**LOC_Os11g42550 (Dirigent protein) in Oryza sativa**

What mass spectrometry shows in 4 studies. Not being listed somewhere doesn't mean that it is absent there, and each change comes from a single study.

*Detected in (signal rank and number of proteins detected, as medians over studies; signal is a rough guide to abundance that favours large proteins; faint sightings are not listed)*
- leaf; no. 160 of 2900 (3 studies, 39 to 740)
- shoot; no. 300 of 4300 (1 study)
- shoot (Oryza sativa with Rhizoctonia solani); no. 340 of 4300 (1 study)
- leaf (Oryza sativa with Schizotetranychus oryzae); no. 150 of 510 (1 study)
- leaf (Oryza sativa with Magnaporthe oryzae); no. 600 of 2300 (1 study)

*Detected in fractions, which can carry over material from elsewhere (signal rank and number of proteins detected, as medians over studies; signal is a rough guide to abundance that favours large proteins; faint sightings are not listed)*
- shoot, extracellular vesicles; no. 250 of 3900 (1 study)
- shoot, extracellular vesicles (Oryza sativa with Rhizoctonia solani); no. 610 of 3300 (1 study)